**C4BPA (Complement component 4 binding protein alpha), Canis lupus**

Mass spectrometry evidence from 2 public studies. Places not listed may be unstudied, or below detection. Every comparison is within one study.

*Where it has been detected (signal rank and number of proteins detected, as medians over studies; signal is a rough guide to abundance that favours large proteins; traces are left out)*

- cerebrospinal fluid	#210 of 1000 (1 study)

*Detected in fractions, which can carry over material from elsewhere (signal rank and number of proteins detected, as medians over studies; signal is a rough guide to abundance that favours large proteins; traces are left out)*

- blood serum, depleted of abundant proteins	#12 of 370 (1 study)
- cerebrospinal fluid, SEC fraction 4	#28 of 1100 (1 study)
- cerebrospinal fluid, SEC fraction 5	#48 of 1200 (1 study)
- cerebrospinal fluid, extracellular vesicles	#89 of 1300 (1 study)
- cerebrospinal fluid, depleted of abundant proteins	#140 of 1100 (1 study)

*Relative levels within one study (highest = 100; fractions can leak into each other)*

- fractions of cerebrospinal fluid: SEC fraction 4 100, SEC fraction 5 28, extracellular vesicles 18, depleted of abundant proteins 9, down to whole 4

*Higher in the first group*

- after splenectomy vs before splenectomy [albumin-depleted serum of dogs with precursor-targeted immune-mediated anemia]: 2.2× (n=4)

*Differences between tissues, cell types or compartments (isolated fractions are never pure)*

- SEC fraction 3 (EV-enriched) vs intact CSF [pooled cerebrospinal fluid from dogs]: 3.5× higher (n=3)
- SEC fraction 3 vs SEC fraction 4 [pooled cerebrospinal fluid from dogs]: 6.8× lower (n=3)